Cmtm7 CKLF-like MARVEL transmembrane domain containing 7 in Rattus norvegicus [D4A768]

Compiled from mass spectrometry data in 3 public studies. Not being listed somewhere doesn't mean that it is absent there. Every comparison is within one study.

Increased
- NHE6 knockout vs wild type, in hippocampus of 8.5-month-old male rats: 1.7x (n=7)

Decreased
- 3 days of differentiation vs undifferentiated myoblasts, in membrane-enriched fraction of rat L6 myoblast cell line differentiated into myotubes: 1.6x (n=3)
- 7-day myotubes vs undifferentiated myoblasts, in membrane-enriched fraction of rat L6 myoblast cell line differentiated into myotubes: 2.7x (n=3)

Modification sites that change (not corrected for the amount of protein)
- S2 phosphorylation (D4A768): DNP vs untreated, in differentiated rat L6 myotubes: 2.2x higher (n=4)
- S2 phosphorylation (D4A768): aripiprazole vs untreated, in differentiated rat L6 myotubes: 1.9x higher (n=4)
- S5 phosphorylation (D4A768): DNP vs untreated, in differentiated rat L6 myotubes: 2.2x higher (n=4)
- S5 phosphorylation (D4A768): aripiprazole vs untreated, in differentiated rat L6 myotubes: 1.9x higher (n=4)
- S5 phosphorylation (D4A768): hyperosmotic stress vs untreated, in differentiated rat L6 myotubes: 3.2x higher (n=3)